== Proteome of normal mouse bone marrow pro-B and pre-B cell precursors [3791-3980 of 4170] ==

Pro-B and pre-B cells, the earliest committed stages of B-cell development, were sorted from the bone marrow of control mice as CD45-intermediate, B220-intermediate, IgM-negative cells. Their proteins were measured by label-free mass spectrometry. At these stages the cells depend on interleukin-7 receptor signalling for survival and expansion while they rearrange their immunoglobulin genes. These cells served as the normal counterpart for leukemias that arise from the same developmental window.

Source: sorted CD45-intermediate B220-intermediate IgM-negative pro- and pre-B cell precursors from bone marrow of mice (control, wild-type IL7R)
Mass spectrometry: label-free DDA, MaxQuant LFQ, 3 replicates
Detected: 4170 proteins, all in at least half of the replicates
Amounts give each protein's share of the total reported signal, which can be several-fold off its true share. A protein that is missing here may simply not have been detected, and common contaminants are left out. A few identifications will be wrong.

rank	gene_name	accession	description	share (ppm)	seen_in
3791	Akap9	Q70FJ1	A-kinase anchor protein 9	6.3	3/3
3792	Pex5	O09012	Peroxisomal targeting signal 1 receptor	6.3	3/3
3793	Mctp2	Q5RJH2	Multiple C2 and transmembrane domain-containing protein 2	6.3	3/3
3794	Cpne2	P59108	Copine-2	6.3	2/3
3795	Pxk	Q8BX57	PX domain-containing protein kinase-like protein	6.3	2/3
3796	Rpp38	Q80UU2	Ribonuclease P protein subunit p38	6.2	3/3
3797	Irf5	P56477	Interferon regulatory factor 5	6.2	2/3
3798	Sde2	Q8K1J5	Splicing regulator SDE2	6.2	3/3
3799	Cntrl	A2AL36	Centriolin	6.2	3/3
3800	Kdm5a	Q3UXZ9	Lysine-specific demethylase 5A	6.2	3/3
3801	Ing1	Q9QXV3	Inhibitor of growth protein 1	6.2	3/3
3802	Mrs2	Q5NCE8	Magnesium transporter MRS2 homolog, mitochondrial	6.1	3/3
3803	Smn1	P97801	Survival motor neuron protein	6.1	2/3
3804	Rnf31	Q924T7	E3 ubiquitin-protein ligase RNF31	6.1	2/3
3805	Bcs1l	Q9CZP5	Mitochondrial chaperone BCS1	6.1	3/3
3806	Golga7	Q91W53	Golgin subfamily A member 7	6.1	3/3
3807	Dlgap5	Q8K4R9	Disks large-associated protein 5	6.1	2/3
3808	Ubn2	Q80WC1	Ubinuclein-2	6.1	2/3
3809	Atp2b1	G5E829	Plasma membrane calcium-transporting ATPase 1	6.1	3/3
3810	Arl5c	Q6P068	ADP-ribosylation factor-like protein 5C	6.1	2/3
3811	Kansl2	Q8BQR4	KAT8 regulatory NSL complex subunit 2	6.1	3/3
3812	Ehbp1l1	Q99MS7	EH domain-binding protein 1-like protein 1	6.1	3/3
3813	Anks1a	P59672	Ankyrin repeat and SAM domain-containing protein 1A	6.1	3/3
3814	Acsl3	Q9CZW4	Fatty acid CoA ligase Acsl3	6.1	3/3
3815	Epsti1	Q8VDI1	Epithelial-stromal interaction protein 1	6.1	2/3
3816	C2cd5	Q7TPS5	C2 domain-containing protein 5	6.1	3/3
3817	Hck	P08103	Tyrosine-protein kinase HCK	6	2/3
3818	H2-Eb1	P20040	H-2 class II histocompatibility antigen, E-Q beta chain	6	2/3
3819	Gng10	Q9CXP8	Guanine nucleotide-binding protein G(I)/G(S)/G(O) subunit gamma-10	6	2/3
3820	Ago1/Ago3	Q8CJG1	Protein argonaute-1	6	3/3
3821	Taf5l	Q91WQ5	TAF5-like RNA polymerase II p300/CBP-associated factor-associated factor 65 kDa subunit 5L	6	2/3
3822	Dlgap4	B1AZP2	Disks large-associated protein 4	6	3/3
3823	Pde5a	Q8CG03	cGMP-specific 3',5'-cyclic phosphodiesterase	6	3/3
3824	Mis18bp1	Q80WQ8	Mis18-binding protein 1	6	3/3
3825	Mrpl32	Q9DCI9	Large ribosomal subunit protein bL32m	6	2/3
3826	Trappc1	Q5NCF2	Trafficking protein particle complex subunit 1	6	3/3
3827	Zfp292	Q9Z2U2	Zinc finger protein 292	5.9	3/3
3828	Ufsp2	Q99K23	Ufm1-specific protease 2	5.9	3/3
3829	Dctn5	Q9QZB9	Dynactin subunit 5	5.9	3/3
3830	Auh	Q9JLZ3	Methylglutaconyl-CoA hydratase, mitochondrial	5.9	3/3
3831	Gnl3l	Q6PGG6	Guanine nucleotide-binding protein-like 3-like protein	5.9	3/3
3832	Znf740	Q6NZQ6	Zinc finger protein 740	5.9	2/3
3833	Hmgn3	Q9DCB1	High mobility group nucleosome-binding domain-containing protein 3	5.9	3/3
3834	Oxsm	Q9D404	3-oxoacyl-[acyl-carrier-protein] synthase, mitochondrial	5.9	2/3
3835	Tkfc	Q8VC30	Triokinase/FMN cyclase	5.9	3/3
3836	Ipo8	Q7TMY7	Importin-8	5.8	3/3
3837	Epb41l4b	Q9JMC8	Band 4.1-like protein 4B	5.8	2/3
3838	Smtnl2	Q8CI12	Smoothelin-like protein 2	5.8	2/3
3839	Gga3	Q8BMI3	ADP-ribosylation factor-binding protein GGA3	5.8	3/3
3840	Capn7	Q9R1S8	Calpain-7	5.8	2/3
3841	Bmf	Q91ZE9	Bcl-2-modifying factor	5.8	2/3
3842	Hexa	P29416	Beta-hexosaminidase subunit alpha	5.8	3/3
3843	Slc25a22	Q9D6M3	Mitochondrial glutamate carrier 1	5.8	2/3
3844	Cyba	Q61462	Cytochrome b-245 light chain	5.8	3/3
3845	Unk	Q8BL48	RING finger protein unkempt homolog	5.7	3/3
3846	Q8C5K5	Q8C5K5	Uncharacterized protein CXorf38 homolog	5.7	2/3
3847	Zyg11b	Q3UFS0	Protein zyg-11 homolog B	5.7	3/3
3848	Otud7b	B2RUR8	OTU domain-containing protein 7B	5.7	3/3
3849	Kdm3a	Q6PCM1	Lysine-specific demethylase 3A	5.7	3/3
3850	Inpp1	P49442	Inositol polyphosphate 1-phosphatase	5.7	2/3
3851	Helz	Q6DFV5	Probable helicase with zinc finger domain	5.7	3/3
3852	Pon3	Q62087	Serum paraoxonase/lactonase 3	5.7	2/3
3853	Mrpl30	Q9D7N6	Large ribosomal subunit protein uL30m	5.6	2/3
3854	Mkln1	O89050	Muskelin	5.6	3/3
3855	Ptprj	Q64455	Receptor-type tyrosine-protein phosphatase eta	5.6	3/3
3856	Pi4kb	Q8BKC8	Phosphatidylinositol 4-kinase beta	5.6	2/3
3857	Uvrag	Q8K245	UV radiation resistance-associated protein	5.6	2/3
3858	Crtc2	Q3U182	CREB-regulated transcription coactivator 2	5.6	3/3
3859	Rcbtb2	Q99LJ7	RCC1 and BTB domain-containing protein 2	5.6	2/3
3860	Ncdn	Q9Z0E0	Neurochondrin	5.6	3/3
3861	P2rx3	Q3UR32	P2X purinoceptor 3	5.6	2/3
3862	Irf9	Q61179	Interferon regulatory factor 9	5.6	3/3
3863	Dnajc17	Q91WT4	DnaJ homolog subfamily C member 17	5.6	3/3
3864	Epn1/Epn3	Q80VP1	Epsin-1	5.6	3/3
3865	Slc25a17	O70579	Peroxisomal membrane protein PMP34	5.5	3/3
3866	Cyfip1	Q7TMB8	Cytoplasmic FMR1-interacting protein 1	5.5	3/3
3867	Dusp12	Q9D0T2	Dual specificity protein phosphatase 12	5.5	3/3
3868	Exoc3	Q6KAR6	Exocyst complex component 3	5.5	3/3
3869	Rps6kb1	Q8BSK8	Ribosomal protein S6 kinase beta-1	5.5	2/3
3870	Mef2c	Q8CFN5	Myocyte-specific enhancer factor 2C	5.5	2/3
3871	Sh2d3c	Q9QZS8	SH2 domain-containing protein 3C	5.5	2/3
3872	Cuedc2	Q9CXX9	CUE domain-containing protein 2	5.5	3/3
3873	Brpf1	B2RRD7	Peregrin	5.5	3/3
3874	Ints12	Q9D168	Integrator complex subunit 12	5.4	2/3
3875	Mrps11	Q9DCA2	Small ribosomal subunit protein uS11m	5.4	2/3
3876	Letmd1	Q924L1	LETM1 domain-containing protein 1	5.4	3/3
3877	Tmbim6	Q9D2C7	Bax inhibitor 1	5.4	2/3
3878	Ddrgk1	Q80WW9	DDRGK domain-containing protein 1	5.4	2/3
3879	Icam1	P13597	Intercellular adhesion molecule 1	5.3	2/3
3880	Mrpl54	Q9CPW3	Large ribosomal subunit protein mL54	5.3	2/3
3881	Rsrc1	Q9DBU6	Serine/Arginine-related protein 53	5.3	2/3
3882	Riok2	Q9CQS5	Serine/threonine-protein kinase RIO2	5.3	3/3
3883	Rin3	P59729	Ras and Rab interactor 3	5.3	2/3
3884	Ntmt1	Q8R2U4	N-terminal Xaa-Pro-Lys N-methyltransferase 1	5.3	2/3
3885	Ahdc1	Q6PAL7	Transcription factor Gibbin	5.3	2/3
3886	Grap	Q9CX99	GRB2-related adapter protein	5.3	3/3
3887	Actn2	Q9JI91	Alpha-actinin-2	5.3	2/3
3888	Mrps6	P58064	Small ribosomal subunit protein bS6m	5.3	2/3
3889	Msto1	Q2YDW2	Protein misato homolog 1	5.3	2/3
3890	Pms2	P54279	Mismatch repair endonuclease PMS2	5.2	3/3
3891	Entpd1	P55772	Ectonucleoside triphosphate diphosphohydrolase 1	5.2	3/3
3892	Cep250	Q60952	Centrosome-associated protein CEP250	5.2	2/3
3893	Etnk1	Q9D4V0	Ethanolamine kinase 1	5.2	3/3
3894	Commd4	Q9CQ02	COMM domain-containing protein 4	5.2	2/3
3895	Mphosph8	Q3TYA6	M-phase phosphoprotein 8	5.2	2/3
3896	Mcu	Q3UMR5	Calcium uniporter protein, mitochondrial	5.2	3/3
3897	Rad51c	Q924H5	DNA repair protein RAD51 homolog 3	5.2	2/3
3898	Znf280d	Q68FE8	Zinc finger protein 280D	5.2	3/3
3899	Tnni2	P13412	Troponin I, fast skeletal muscle	5.2	3/3
3900	Ankrd52	Q8BTI7	Serine/threonine-protein phosphatase 6 regulatory ankyrin repeat subunit C	5.1	3/3
3901	Chmp3	Q9CQ10	Charged multivesicular body protein 3	5.1	2/3
3902	Ncoa3	O09000	Nuclear receptor coactivator 3	5.1	3/3
3903	Aff3	P51827	AF4/FMR2 family member 3	5.1	2/3
3904	Knstrn	Q9D9Z1	Small kinetochore-associated protein	5.1	2/3
3905	Dhps	Q3TXU5	Deoxyhypusine synthase	5.1	3/3
3906	Commd8	Q9CZG3	COMM domain-containing protein 8	5.1	2/3
3907	Ctsg	P28293	Cathepsin G	5.1	2/3
3908	Nrde2	Q80XC6	Nuclear exosome regulator NRDE2	5.1	3/3
3909	Map3k4	O08648	Mitogen-activated protein kinase kinase kinase 4	5.1	2/3
3910	Zfand2b	Q91X58	AN1-type zinc finger protein 2B	5	3/3
3911	Lrrc41	Q8K1C9	Leucine-rich repeat-containing protein 41	5	2/3
3912	Acd	Q5EE38	Adrenocortical dysplasia protein	5	3/3
3913	Spata13	Q5DU57	Spermatogenesis-associated protein 13	5	2/3
3914	Golph3	Q9CRA5	Golgi phosphoprotein 3	5	3/3
3915	Lsm1	Q8VC85	U6 snRNA-associated Sm-like protein LSm1	5	3/3
3916	Kif20a	P97329	Kinesin-like protein KIF20A	5	2/3
3917	Ppm1d	Q9QZ67	Protein phosphatase 1D	5	3/3
3918	Qrsl1	Q9CZN8	Glutamyl-tRNA(Gln) amidotransferase subunit A, mitochondrial	5	2/3
3919	Trim21	Q62191	E3 ubiquitin-protein ligase TRIM21	5	3/3
3920	Fhip2a	Q8CDM8	FHF complex subunit HOOK interacting protein 2A	5	3/3
3921	Mcm3ap	Q9WUU9	Germinal-center associated nuclear protein	5	3/3
3922	Enpep	P16406	Glutamyl aminopeptidase	4.9	3/3
3923	Fbxl8	Q8CIG9	F-box/LRR-repeat protein 8	4.9	3/3
3924	Mbtd1	Q6P5G3	MBT domain-containing protein 1	4.9	3/3
3925	Rchy1	Q9CR50	RING finger and CHY zinc finger domain-containing protein 1	4.9	3/3
3926	Aven	Q9D9K3	Cell death regulator Aven	4.9	3/3
3927	Scyl3	Q9DBQ7	Protein-associating with the carboxyl-terminal domain of ezrin	4.9	3/3
3928	Slc38a2	Q8CFE6	Sodium-coupled neutral amino acid symporter 2	4.9	2/3
3929	Rrp15	Q9CYX7	RRP15-like protein	4.9	3/3
3930	Dennd10	Q9D8N2	DENN domain-containing protein 10	4.9	3/3
3931	Pomp	Q9CQT5	Proteasome maturation protein	4.9	3/3
3932	Abt1	Q9QYL7	Activator of basal transcription 1	4.9	2/3
3933	Scrn3	Q3TMH2	Secernin-3	4.9	2/3
3934	Tmem126b	Q9D1R1	Complex I assembly factor TMEM126B, mitochondrial	4.9	3/3
3935	Pars2	Q8CFI5	Probable proline--tRNA ligase, mitochondrial	4.8	2/3
3936	Cenpt	Q3TJM4	Centromere protein T	4.8	3/3
3937	Itpr1	P11881	Inositol 1,4,5-trisphosphate-gated calcium channel ITPR1	4.8	2/3
3938	Washc3	Q9CR27	WASH complex subunit 3	4.8	3/3
3939	Mad2l1bp	Q9DCX1	MAD2L1-binding protein	4.8	2/3
3940	Cog3	Q8CI04	Conserved oligomeric Golgi complex subunit 3	4.8	3/3
3941	Rab2b	P59279	Ras-related protein Rab-2B	4.8	3/3
3942	Rsbn1	Q80T69	Lysine-specific demethylase 9	4.8	2/3
3943	Kmt2a	P55200	Histone-lysine N-methyltransferase 2A	4.8	3/3
3944	Mzt1	Q8BUR9	Mitotic-spindle organizing protein 1	4.8	2/3
3945	Pdpr	Q7TSQ8	Pyruvate dehydrogenase phosphatase regulatory subunit, mitochondrial	4.8	3/3
3946	Cox20	Q9D7J4	Cytochrome c oxidase assembly protein COX20, mitochondrial	4.8	2/3
3947	Trpv2	Q9WTR1	Transient receptor potential cation channel subfamily V member 2	4.7	2/3
3948	Arhgap12	Q8C0D4	Rho GTPase-activating protein 12	4.7	3/3
3949	Macrod1	Q922B1	ADP-ribose glycohydrolase MACROD1	4.7	2/3
3950	Mipep	A6H611	Mitochondrial intermediate peptidase	4.7	2/3
3951	Atpaf1	Q811I0	ATP synthase mitochondrial F1 complex assembly factor 1	4.7	3/3
3952	Agap2	Q3UHD9	Arf-GAP with GTPase, ANK repeat and PH domain-containing protein 2	4.7	2/3
3953	Fam111a	Q9D2L9	Serine protease FAM111A	4.6	3/3
3954	Sigmar1	O55242	Sigma non-opioid intracellular receptor 1	4.6	2/3
3955	H6pd	Q8CFX1	GDH/6PGL endoplasmic bifunctional protein	4.6	2/3
3956	Commd5	Q8R395	COMM domain-containing protein 5	4.5	2/3
3957	Map3k1	P53349	Mitogen-activated protein kinase kinase kinase 1	4.5	3/3
3958	Taf6l	Q8R2K4	TAF6-like RNA polymerase II p300/CBP-associated factor-associated factor 65 kDa subunit 6L	4.5	2/3
3959	Ercc2	O08811	General transcription and DNA repair factor IIH helicase subunit XPD	4.5	2/3
3960	Gale	Q8R059	UDP-glucose 4-epimerase	4.5	3/3
3961	Gdpgp1	Q3TLS3	GDP-D-glucose phosphorylase 1	4.5	3/3
3962	Eif1a	Q60872	Eukaryotic translation initiation factor 1A	4.5	2/3
3963	Tmed3	Q78IS1	Transmembrane emp24 domain-containing protein 3	4.5	2/3
3964	Taf7	Q9R1C0	Transcription initiation factor TFIID subunit 7	4.5	2/3
3965	Reep4	Q8K072	Receptor expression-enhancing protein 4	4.5	2/3
3966	Gtf2h2	Q9JIB4	General transcription factor IIH subunit 2	4.5	3/3
3967	Srpk2	O54781	SRSF protein kinase 2	4.5	3/3
3968	Smpd2	O70572	Sphingomyelin phosphodiesterase 2	4.4	3/3
3969	Bloc1s1	O55102	Biogenesis of lysosome-related organelles complex 1 subunit 1	4.4	2/3
3970	Cyp51a1	Q8K0C4	Lanosterol 14-alpha demethylase	4.4	2/3
3971	Fhl3	Q9R059	Four and a half LIM domains protein 3	4.4	3/3
3972	Lsm5	P62322	U6 snRNA-associated Sm-like protein LSm5	4.4	3/3
3973	Med21	Q9CQ39	Mediator of RNA polymerase II transcription subunit 21	4.4	2/3
3974	Ubr3	Q5U430	E3 ubiquitin-protein ligase UBR3	4.4	2/3
3975	Banp	Q8VBU8	Protein BANP	4.4	3/3
3976	Epc1	Q8C9X6	Enhancer of polycomb homolog 1	4.3	3/3
3977	Custos	Q3UY34	Protein CUSTOS	4.3	2/3
3978	Manba	Q8K2I4	Beta-mannosidase	4.3	2/3
3979	Cog8	Q9JJA2	Conserved oligomeric Golgi complex subunit 8	4.3	3/3
3980	Lig4	Q8BTF7	DNA ligase 4	4.3	2/3